ZNF90 (Zinc finger protein 90), Homo sapiens

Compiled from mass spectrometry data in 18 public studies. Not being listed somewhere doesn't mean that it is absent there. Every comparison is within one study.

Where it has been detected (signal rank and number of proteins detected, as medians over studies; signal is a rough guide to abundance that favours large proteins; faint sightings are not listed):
- trophectoderm-like cells	rank 3100 of 8600 (1 study)
- embryoid bodies	rank 2900 of 4700 (1 study)
- embryonic stem cells	rank 5100 of 9000 (1 study)
- induced pluripotent stem cells	rank 4800 of 7800 (5 studies, 3700 to 6100)
- T-ALL cells	rank 4700 of 7500 (1 study)
- iPSC-derived cardiomyocytes	rank 5100 of 8600 (2 studies, 2900 to 7200)
- HEK293 cells	rank 5300 of 7700 (1 study)
- foreskin fibroblasts	rank 6200 of 9000 (1 study)

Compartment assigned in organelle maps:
- nucleus	NCI-H1975 cells, NCI-H727 cells

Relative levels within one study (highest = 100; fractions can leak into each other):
- HCC2157 cells 100, MDA-MB-453 cells 96, MDA-MB-468 cells 79, HCC1937 cells 64, down to BT-549 cells 34
- embryonic stem cells 100, embryoid bodies 66, foreskin fibroblasts 24

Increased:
- iPSC 201B7 vs parental dermal fibroblasts, in human induced pluripotent stem cells 201B7 vs human dermal fibroblasts HDF1388 in culture: quantified only in iPSC (n=3)
- day 7 of differentiation vs day 0 iPSCs, in human Ff-I01 iPSCs differentiated into hepatocyte-like cells in 2D culture: 2x (n=3)
- day 9 of differentiation vs day 0 iPSCs, in human Ff-I01 iPSCs differentiated into hepatocyte-like cells in 2D culture: 2.2x (n=3)
- day 11 of differentiation vs day 0 iPSCs, in human Ff-I01 iPSCs differentiated into hepatocyte-like cells in 2D culture: 2.1x (n=3)

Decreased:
- cortical organoids (IDMA medium) vs undifferentiated iPSCs, in 10-week cortical organoids differentiated from human induced pluripotent stem cells vs human induced pluripotent stem cells (UCLiOO017-A-1 line): quantified only in iPSC (n=3)
- embryoid bodies vs iPSCs, in embryoid bodies differentiated from human hi12 iPSCs vs human hi12 induced pluripotent stem cells: 3.1x (n=3)
- embryoid body differentiation vs undifferentiated stem cells, in embryoid bodies differentiated from human H9 embryonic stem cells vs human H9 embryonic stem cells: 1.5x (n=3)
- embryoid body differentiation vs undifferentiated stem cells, in embryoid bodies differentiated from human HS980 embryonic stem cells vs human HS980 embryonic stem cells: 1.5x (n=3)
- induced hepatocytes vs iPSCs, both control, in induced hepatocytes differentiated from human iPSCs in culture vs human induced pluripotent stem cells: 5.2x (n=5)
- Ngn2-induced neurons (18 days) vs hiPSCs, in human hiPSC-derived Ngn2-induced neurons vs human hiPSCs: 2.4x (n=2)
- day 14 of neuronal induction vs undifferentiated iPSCs, in human iPSC-derived cells carrying doxycycline-inducible NGN2, cultured feeder-free: quantified only in iPSC (n=3)
- day 60 vs day 5 of maturation, wild type, in human iPSC-derived cardiomyocytes: quantified only in WT day 5 (n=3)
- day 60 vs day 5 of maturation, cTnC D65A mutant, in human iPSC-derived cardiomyocytes: quantified only in D65A day 5 (n=3)
- day 17 of differentiation vs day 0, in human induced pluripotent stem cells differentiated into keratinocytes in culture: 3.2x (n=5)
- day 3 of neuronal differentiation vs undifferentiated iPSCs, in human KOLF2.1J iPSCs differentiated into neurons in culture: 2.1x (n=5)
- day 14 of neuronal differentiation vs undifferentiated iPSCs, in human KOLF2.1J iPSCs differentiated into neurons in culture: quantified only in day 0 (n=5)
- day 5 vs day 0 of doxycycline-induced NGN3 differentiation, in human NGN3-inducible iPSC-derived neurons (NGN3m line) differentiated in culture: quantified only in Day 0 (n=3)
- 2% DMSO vs N2B27 medium without DMSO, in human naive pluripotent stem cells differentiated in 2D culture toward trophectoderm: 3x

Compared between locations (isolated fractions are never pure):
- foreskin fibroblasts vs HS980 embryonic stem cells, in Homo sapiens: 4x lower (n=3)